Title: Shisa5 (Protein shisa-5), Mus musculus

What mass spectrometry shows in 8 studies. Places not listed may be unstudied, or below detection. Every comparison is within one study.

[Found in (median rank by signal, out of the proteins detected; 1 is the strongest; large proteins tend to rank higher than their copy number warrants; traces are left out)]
cerebrospinal fluid | no. 490 of 1900 (3 studies, 320 to 690)
urine | no. 810 of 1200 (2 studies, 300 to 1300)

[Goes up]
membrane fraction of bone marrow cells from INR leukemic mice co-cultured with bone marrow endothelial cells; Compound 27 Elovl1 inhibitor (7 days) vs vehicle: 1.8× (n=3)

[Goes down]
conditioned medium of lethally irradiated mouse 3T3-J2 fibroblast feeder cells; low-quality vs standard-quality feeder layer, medium at 6 h: quantified only in SQ 6 h (n=3)

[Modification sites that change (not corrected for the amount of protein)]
S78 O-GalNAc glycosylation (Q9D7I0): submandibular gland of six-month-old female mice; Galnt3 knockout vs wild type: 1.7× higher (n=2)
S78 O-GalNAc glycosylation (Q9D7I0): submandibular gland of six-month-old male mice; Galnt3 knockout vs wild type: 1.3× lower (n=2)
T195 O-GalNAc glycosylation (Q9D7I0): submandibular gland of six-month-old male mice; Galnt3 knockout vs wild type: 1.6× higher (n=2)